MYL2 – Myosin regulatory light chain 2, ventricular/cardiac muscle isoform, Bos taurus

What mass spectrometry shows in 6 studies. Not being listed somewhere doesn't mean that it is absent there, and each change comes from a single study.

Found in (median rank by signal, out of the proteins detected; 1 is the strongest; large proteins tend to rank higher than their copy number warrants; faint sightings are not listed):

• longissimus thoracis muscle [#44 of 600 (1 study)]
• skeletal muscle [#60 of 580 (2 studies, 28 to 91)]
• myoblasts [#1600 of 4800 (1 study)]

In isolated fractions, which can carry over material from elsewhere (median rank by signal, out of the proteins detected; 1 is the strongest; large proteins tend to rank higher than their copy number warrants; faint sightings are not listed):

• heart, mitochondria [#73 of 3500 (1 study)]
• bone, hydroxylamine extract [#88 of 410 (1 study)]
• bone, guanidine HCl extract [#130 of 620 (1 study)]

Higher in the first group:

• conventional differentiation medium vs undifferentiated myoblasts in myoblast medium, in primary bovine myoblast lines derived from skeletal muscle and expanded in culture: 2.4x (n=2)